**Akkermansia muciniphila ileS (Isoleucine--tRNA ligase)**

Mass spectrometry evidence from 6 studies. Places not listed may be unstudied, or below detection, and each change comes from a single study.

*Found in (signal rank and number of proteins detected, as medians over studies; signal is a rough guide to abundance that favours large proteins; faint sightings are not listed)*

  cultured cells: #120 of 1400 (4 studies, 43 to 290)
  feces (Mus musculus with Bacteroides caecimuris with Akkermansia muciniphila): #2000 of 3900 (1 study)

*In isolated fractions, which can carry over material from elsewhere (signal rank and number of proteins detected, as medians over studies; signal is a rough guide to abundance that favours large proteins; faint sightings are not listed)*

  cultured cells, EV-free supernatant: #180 of 1000 (1 study)

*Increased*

  added Akkermansia muciniphila vs Bacteroides caecimuris alone, in control mice — feces of gnotobiotic mice colonized with Bacteroides caecimuris — quantified only in wild type, +Akkermansia (n=6)
  added Akkermansia muciniphila vs Bacteroides caecimuris alone, in Hsp60-deleted mice — feces of gnotobiotic mice colonized with Bacteroides caecimuris — quantified only in Hsp60 deletion, +Akkermansia (n=6)

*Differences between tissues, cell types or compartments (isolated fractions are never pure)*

  extracellular vesicles vs EV-free supernatant — secreted fractions of Akkermansia muciniphila culture medium — 48-fold lower (n=3)